**Mus musculus Plexin-A1 (Plxna1)**

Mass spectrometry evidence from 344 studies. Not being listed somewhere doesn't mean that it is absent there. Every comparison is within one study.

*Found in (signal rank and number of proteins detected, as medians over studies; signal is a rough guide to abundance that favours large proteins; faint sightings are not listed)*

  hippocampal neurons [#610 of 8000 (1 study)]
  thalamus [#680 of 8800 (1 study)]
  cultured hippocampal neurons [#520 of 4400 (1 study)]
  lung fibroblasts [#720 of 7100 (1 study)]
  fibroblasts [#950 of 7900 (1 study)]
  gonadal white adipocytes [#960 of 7600 (1 study)]
  prefrontal cortex [#860 of 5600 (4 studies, 390 to 1200)]
  corpus callosum [#880 of 5100 (2 studies, 850 to 920)]
  podocytes [#1100 of 7400 (1 study)]
  medial prefrontal cortex [#630 of 2400 (1 study)]
  mixed forebrain culture [#740 of 3300 (1 study)]
  neural stem cells [#1100 of 6000 (2 studies, 1000 to 1100)]
  hippocampal CA pyramidal cell layer [#860 of 3800 (1 study)]
  cortical neurons [#1000 of 4800 (8 studies, middle half 730 to 1200)]
  B16 cells [#1100 of 5600 (1 study)]
  cortico-hippocampal neurons [#980 of 3800 (1 study)]
  cortex [#1300 of 5400 (2 studies, 1000 to 1500)]
  cortical neurons (Mus musculus with West Nile virus) [#1200 of 4800 (1 study)]
  nucleus accumbens [#1300 of 5400 (1 study)]
  primary neurons [#1700 of 9200 (1 study)]
  hippocampus [#1200 of 4300 (40 studies, middle half 970 to 1500)]
  striatum [#1400 of 6100 (6 studies, 650 to 2200)]
  cortical GFP-negative cells [#1200 of 3900 (2 studies, 360 to 2000)]
  hypothalamus [#1200 of 3900 (7 studies, 870 to 1500)]
  brain [#1400 of 5200 (36 studies, middle half 1000 to 1900)]
  bone marrow-derived macrophages [#1600 of 6100 (9 studies, middle half 1200 to 2700)]
  dorsal root ganglion [#1900 of 7900 (3 studies, 1700 to 3100)]
  sciatic nerve [#1700 of 6400 (3 studies, 1100 to 2200)]
  hippocampal slice culture [#910 of 1800 (1 study)]
  cerebral cortex [#1500 of 4800 (14 studies, middle half 800 to 1900)]
  macrophages [#1700 of 5500 (2 studies, 1500 to 1900)]
  MH22a cells [#1800 of 6300 (1 study)]
  embryo head [#2000 of 7400 (1 study)]
  ML-1 cells [#2000 of 7000 (1 study)]
  testis [#2000 of 7200 (5 studies, 890 to 5800)]
  alveolar macrophages [#1600 of 4000 (1 study)]
  dentate gyrus granule cell layer [#1500 of 3700 (1 study)]
  lung tumor [#1900 of 5500 (1 study)]
  frontal cortex [#1900 of 5400 (2 studies, 1600 to 2200)]
  ventral tegmental area [#1500 of 3200 (1 study)]
  Hepa 1-6 cells [#2300 of 7800 (1 study)]
  B16-F10 cells [#2300 of 7400 (1 study)]
  embryonic cerebral cortex [#2200 of 6200 (2 studies, 2000 to 2300)]
  retina [#2000 of 5400 (6 studies, 1300 to 2800)]
  preosteoclasts [#2100 of 5600 (1 study)]
  skin fibroblasts [#2100 of 5400 (1 study)]
  cardiomyocytes [#1600 of 3200 (2 studies, 290 to 3000)]
  bone marrow-derived dendritic cells [#1500 of 2600 (1 study)]
  IMG microglial cells [#2600 of 7700 (2 studies, 2000 to 3200)]
  blood myeloid cells [#2300 of 6000 (1 study)]
  primary myoblasts [#2100 of 5000 (2 studies, 1100 to 3100)]
  bone marrow-derived dendritic cells (Mus musculus with Murine coronavirus) [#1500 of 2600 (1 study)]
  dentate gyrus [#1800 of 3800 (2 studies, 1600 to 2000)]
  quadriceps muscle [#1900 of 4000 (1 study)]
  olfactory bulb [#2100 of 5200 (2 studies, 2100 to 2200)]
  pulmonary artery smooth muscle cells [#1400 of 2200 (1 study)]
  brown adipose tissue [#2000 of 4700 (5 studies, 880 to 4200)]
  RAW264.7 cells [#1600 of 2800 (1 study)]
  cerebrospinal fluid [#1300 of 1900 (1 study)]
  pre-B cells [#1700 of 3100 (1 study)]
  lymph node fibroblastic reticular cells [#1600 of 2800 (1 study)]
  J774A.1 cells [#2500 of 5900 (1 study)]
  glomeruli [#3200 of 9700 (1 study)]
  embryonic fibroblasts [#2600 of 6500 (17 studies, middle half 2000 to 3000)]
  pancreatic cancer cells [#2800 of 7100 (1 study)]
  tenocytes [#2600 of 6200 (1 study)]
  NIH-3T3 cells [#2500 of 5700 (5 studies, 890 to 3700)]
  muscle satellite cells [#1800 of 2700 (1 study)]
  lung [#2700 of 6300 (15 studies, middle half 2200 to 3400)]
  Purkinje cells [#1800 of 2600 (1 study)]
  hepatoma cells [#3200 of 8600 (1 study)]
  somites [#3000 of 7500 (1 study)]
  BV-2 cells [#1700 of 2500 (3 studies, 1600 to 4500)]
  mIMCD3 cells [#2600 of 5400 (1 study)]
  heart left ventricle [#2500 of 5000 (1 study)]
  full-grown oocytes [#2300 of 4200 (1 study)]
  subcutaneous adipose tissue [#3400 of 8700 (1 study)]
  anterior presomitic mesoderm [#3200 of 7500 (1 study)]
  mini-oocytes [#2900 of 6000 (1 study)]
  head [#2800 of 5800 (1 study)]
  brainstem [#2600 of 5000 (2 studies, 2000 to 3200)]
  visceral adipose tissue [#3500 of 8700 (1 study)]
  neocortex [#2700 of 5100 (1 study)]
  posterior presomitic mesoderm [#3200 of 7400 (1 study)]
  kidney glomerulus [#3600 of 8800 (1 study)]
  forebrain [#3400 of 7600 (1 study)]
  pericytes [#2700 of 5000 (1 study)]
  muscle [#2300 of 3500 (1 study)]
  circle of Willis [#2400 of 4000 (1 study)]
  cerebellum [#3100 of 6300 (6 studies, 1800 to 3700)]
  KPK cells [#2400 of 3700 (1 study)]
  adipose tissue [#3100 of 6500 (1 study)]
  epididymal white adipose tissue [#3100 of 6200 (3 studies, 2300 to 4300)]
  immortalized bone marrow-derived macrophages [#2800 of 5100 (1 study)]
  KP-1 cells [#2400 of 3600 (1 study)]
  spinal cord macrophages [#3600 of 8400 (1 study)]
  spleen [#3200 of 6600 (3 studies, 2600 to 4800)]
  spinal cord [#2900 of 5300 (2 studies, 2300 to 3600)]
  kidney [#3300 of 6800 (5 studies, 1900 to 4800)]
  mesangial cells [#2400 of 3500 (1 study)]
  embryonic stem cells [#3000 of 5300 (13 studies, middle half 2700 to 3100)]
  GT1-7 cells [#2500 of 3700 (1 study)]
  muscle stem cells [#3400 of 6900 (1 study)]
  MutuDC cells [#3300 of 6400 (1 study)]
  cortical astrocytes [#3400 of 6500 (1 study)]
  CLU177 cells [#2700 of 4100 (1 study)]
  glomerulus [#3400 of 6200 (4 studies, 1900 to 4900)]
  cortical cultures (Mus musculus with Human alphaherpesvirus 1) [#2800 of 4100 (1 study)]
  cortical cultures [#2800 of 4200 (1 study)]
  ovary [#3600 of 6900 (2 studies, 2000 to 5300)]
  N9 microglia [#3500 of 6300 (1 study)]
  splenic red pulp macrophages [#3500 of 6400 (1 study)]
  C2C12 cells [#3400 of 6100 (2 studies, 3300 to 3500)]
  embryo [#3300 of 5700 (1 study)]
  gastruloids [#3100 of 5000 (1 study)]
  colon [#4200 of 8200 (2 studies, 3500 to 4800)]
  thoracic aorta [#4200 of 7900 (1 study)]
  liver sinusoidal endothelial cells [#3800 of 6500 (1 study)]
  skeletal muscle [#4200 of 7500 (2 studies, 3600 to 4800)]
  gonadal adipose tissue [#3900 of 6400 (1 study)]
  small cell lung cancer cells [#3700 of 5700 (1 study)]
  colon epithelial cells [#3900 of 6200 (2 studies, 3200 to 4600)]
  cancer-associated fibroblasts [#3700 of 5500 (1 study)]
  CGR8 cells [#4000 of 6000 (1 study)]
  bone marrow [#4100 of 6200 (1 study)]
  NSC-34 cells [#4200 of 6300 (1 study)]
  subcutaneous white adipose tissue [#4400 of 7100 (2 studies, 3900 to 5000)]
  heart [#4200 of 6200 (4 studies, 1900 to 4500)]
  neuroblastoma tumor [#4900 of 8200 (2 studies, 4400 to 5500)]
  spermatogonia [#4700 of 7300 (1 study)]
  thymus [#5000 of 8000 (1 study)]
  hippocampal graft (Homo sapiens with Mus musculus) [#5200 of 7600 (1 study)]
  spinal cord stem cell cultures [#5300 of 7700 (1 study)]

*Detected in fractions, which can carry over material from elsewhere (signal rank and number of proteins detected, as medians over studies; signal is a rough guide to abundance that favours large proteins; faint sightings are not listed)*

  embryonic stem cells, cell surface [#13 of 1000 (1 study)]
  B16-F1 cells, extracellular vesicles [#49 of 1500 (1 study)]
  forebrain, integral membranes [#70 of 1900 (1 study)]
  B16-F1R2 cells, extracellular vesicles [#66 of 1500 (1 study)]
  pancreatic cancer cells, cell surface [#51 of 590 (1 study)]
  brain, membranes [#170 of 4300 (2 studies, 150 to 180)]
  B16-F10 cells, extracellular vesicles [#110 of 1400 (2 studies, 68 to 160)]
  cerebral cortex, synaptoneurosomes [#290 of 8600 (1 study)]
  dermal microvascular endothelial cells, extracellular vesicles [#190 of 3300 (1 study)]
  MH-S cells, extracellular vesicles [#230 of 4300 (1 study)]
  hippocampus, FACS-sorted mossy fiber synaptosomes [#210 of 2400 (1 study)]
  embryonic fibroblasts, cell surface [#110 of 570 (1 study)]
  retina, membranes [#440 of 4200 (1 study)]
  bone marrow-derived macrophages, phagosomes [#320 of 2100 (1 study)]
  cerebral cortex, synaptosomes [#620 of 6400 (2 studies, 540 to 700)]
  TKE2 cells, extracellular vesicles [#310 of 1200 (1 study)]
  lung, integral membranes [#440 of 2200 (1 study)]
  hippocampus, synaptosomes [#650 of 3900 (4 studies, 430 to 900)]
  inferior colliculus, synaptosome-enriched P2 fraction [#760 of 4700 (1 study)]
  cortical neuron neurites, neurites [#780 of 4500 (1 study)]
  hippocampus, autophagic vesicles [#500 of 1800 (1 study)]
  spleen, integral membranes [#600 of 2200 (1 study)]
  brain, extracellular vesicles [#590 of 2100 (1 study)]
  striatum, synaptosomes [#1200 of 7800 (1 study)]
  brain, synaptic vesicles [#750 of 3100 (1 study)]
  brain, synaptoneurosomes [#910 of 4300 (1 study)]
  striatum synaptosomes, synaptosomes [#710 of 2500 (1 study)]
  lung, extracellular vesicles [#750 of 2600 (1 study)]
  cerebral cortex, cytosol [#1300 of 8200 (1 study)]
  frontal cortex, synaptosomes [#850 of 3000 (1 study)]
  hippocampus, cytosol [#1400 of 7800 (1 study)]
  embryonic fibroblasts, membranes [#1100 of 3700 (1 study)]
  cortical neuron soma, soma [#1700 of 5800 (1 study)]

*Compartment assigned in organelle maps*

  plasma membrane [kidney, liver, E14TG2a cells]

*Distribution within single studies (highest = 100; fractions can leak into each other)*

  brain 100, kidney 28, liver 15
  cerebral cortex 100, hippocampus 97, cerebellum 42
  brain 100, kidney 28, liver 25
  brain 100, lung 50, spleen 34, subcutaneous white adipose tissue 24, down to kidney 14
  sciatic nerve 100, dorsal spinal cord 51, dorsal root ganglion 51, paw skin 38
  fractions of neural stem cells: nucleus 100, whole 19, cytosol 11
  septum 100, hippocampus 96, striatum 86, tectum 80, down to cerebellum 29
  fractions of 4T1 cells: small extracellular vesicles 100, motile vesicles 47, 2800 g pellet 38, large extracellular vesicles 36, down to blebbisomes 24

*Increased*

  cytoplasmic fraction of bone marrow cells from INR leukemic mice co-cultured with bone marrow endothelial cells; Compound 27 Elovl1 inhibitor (5 days) vs vehicle: 5.7× (n=3)
  membrane fraction of bone marrow cells from INR leukemic mice co-cultured with bone marrow endothelial cells; Compound 27 Elovl1 inhibitor (7 days) vs vehicle: 4.4× (n=3)
  cerebrospinal fluid of 3-month-old C57BL/6J mice; pexidartinib (PLX3397) microglia depletion vs untreated control: 1.8× (n=9)
  mouse embryonic fibroblasts and early iPSC colonies during reprogramming with Yamanaka factors; CYLD-deficient vs wild-type, day 3 of reprogramming: 1.7× (n=3)
  mouse embryonic fibroblasts and early iPSC colonies during reprogramming with Yamanaka factors; CYLD-deficient vs wild-type, day 4 of reprogramming: 1.9× (n=3)
  mouse embryonic stem cells (E14TG2a) differentiated towards epiblast-like cells; 48 h of epiblast-like cell induction vs untreated: 1.5× (n=4)
  mouse embryonic stem cells (E14TG2a) differentiated towards epiblast-like cells; 72 h of epiblast-like cell induction vs untreated: 2.1× (n=4)
  primary hepatocytes isolated from mouse liver, cultured; Lrrc58 siRNA B vs scramble siRNA: 1.4× (n=5)
  neutrophils differentiated from mouse Hoxb8 cells for 4 days vs mouse Hoxb8 cell-derived progenitors, before differentiation; day 4 neutrophils vs day 0 progenitors, control cells: quantified only in d4 control (n=3)
  immortalized adult-derived mouse microglial (IMG) cells; LPS (24 h) vs untreated, in wild type cells: 2.3× (n=3)
  immortalized adult-derived mouse microglial (IMG) cells; LPS (24 h) vs untreated, in Kdm5b knockout cells: 2.3× (n=3)
  J774.2 mouse macrophage cells; Mycobacterium tuberculosis infection (MOI 5, 24 h) vs uninfected: 1.7× (n=3)
  Lin-negative leukemia stem cells sorted from spleens of leukemic mice; Slc6a6 (TauT) knockout vs wild type: 1.5× (n=5)
  MutuDC dendritic cell line from mouse; bafilomycin A1 vs mock: 2× (n=3)
  neocortex lysate of CD-1 mice; E15.5 vs E14: 2.9× (n=3)
  neocortex lysate of CD-1 mice; P0 vs E17: 2.1× (n=3)
  oocytes isolated from mouse ovaries; postnatal day 15 vs day 10: 1.9× (n=6)
  pancreas of mice; cerulein-induced acute pancreatitis vs sham: 1.7× (n=6)
  sorted male germ cells from mouse testis; zygotene vs leptotene spermatocytes: 1.8× (n=3)

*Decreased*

  brain of C57BL/6J mice; 4 weeks vs 1 week of age: 1.7× (n=9)
  interscapular brown adipose tissue of mice; high-fat diet vs normal chow diet: 1.3× (n=4)
  C2C12 mouse myotubes; sorafenib vs DMSO: 1.7× (n=3)
  mouse embryonic fibroblasts and early iPSC colonies during reprogramming with Yamanaka factors; day 3 vs day 0 of reprogramming, wild-type: 2.3× (n=3)
  mouse embryonic fibroblasts and early iPSC colonies during reprogramming with Yamanaka factors; day 3 vs day 0 of reprogramming, CYLD-deficient: 1.6× (n=3)
  Hoxb8-immortalized myeloid progenitors from C57BL/6 mice differentiated into macrophages in culture; CCDC134 knockout vs control sgRen: 2× (n=4)
  liver of adult male mice; fast food-mimicking diet vs low-fat diet, both at 22 °C for 16 weeks: 8.3× (n=6)
  primary myoblasts isolated from mouse gastrocnemius muscle and expanded in culture; ERK inhibitor (24 h) vs DMSO: 2.1× (n=3)
  back skin of adult mice; imiquimod with vehicle gel vs vehicle gel only: 1.5× (n=6)

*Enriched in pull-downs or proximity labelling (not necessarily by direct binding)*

  cerebellum homogenates of 5-week-old mice; photosensitizer compound 2 vs control compound: quantified only in photosensitizer (n=3)
  biotin-labeled proteins enriched from mouse cerebellum after in vivo photo-proximity labeling with GRID2 nanobody Nb381-DBF and labeling reagent 3 (Hyd-PEG4-dBt); light irradiation (100 mA) vs no light: 3.4× (n=2)
  biotin-labeled proteins enriched from mouse cerebellum after in vivo photo-proximity labeling with GRID2 nanobody Nb381-DBF and labeling reagent 3 (Hyd-PEG4-dBt); light irradiation (50 mA) vs no light: 2.4× (n=2)
  anti-FLAG pull-downs from Atg7 knockout mouse embryonic fibroblasts; ATG7(2) pull-down vs empty vector pull-down: quantified only in ATG7(2) bait (n=3)
  TurboID streptavidin pull-downs from mouse embryonic fibroblast cells; TurboID pull-down vs general negative control: 2× (n=5)

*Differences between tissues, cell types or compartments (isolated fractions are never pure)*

  extracellular vesicles from mouse 4T1 breast cancer cells; MoVes vs small EVs: 1.9× lower (n=3)
  Mus musculus; isolated brain endothelial cells vs full brain tissue: 89× lower (n=4)
  Mus musculus synaptic membranes; cerebellum vs hippocampus, males: 1.8× lower (n=4)
  Mus musculus; cerebellum vs frontal cortex: 2.8× lower (n=8)
  Mus musculus; GFP-positive interneurons vs GFP-negative cells, both sham: 1.6× lower (n=6)
  Mus musculus; cTECs vs mTECs: 1.3× higher (n=3)
  Mus musculus; kidney vs brain: 3.6× lower (n=2)
  Mus musculus; liver vs brain: 6.5× lower (n=2)
  Mus musculus; liver vs brain: 4× lower (n=2)
  Mus musculus; lung vs kidney: quantified only in lung (n=3)
  mouse neural stem cells; nucleus vs whole cell input: 5.2× higher (n=4)
  mouse neural stem cells; nucleus vs cytosol: 9× higher (n=4)
  Mus musculus T-cell blasts; TIS vs parental cell lysate: quantified only in CD4 TIS (n=3)
  Mus musculus T-cell blasts; exosomes vs parental cell lysate: quantified only in CD4 exosomes (n=3)
  Mus musculus T-cell blasts; TIS vs parental cell lysate: quantified only in CD8 TIS (n=3)

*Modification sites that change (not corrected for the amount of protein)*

  S1633 phosphorylation (P70206): mouse NIH3T3 cell clones stably expressing human Erk1; day 3 vs day 1 after plating, Erk1 R84H: 5.3× lower (n=3)
  Y1606 phosphotyrosine (P70206): mouse NMuMG mammary epithelial cells stably expressing the indicated construct; Fgfr2 lacking exon 18 vs full-length Fgfr2: 1.9× lower (n=3)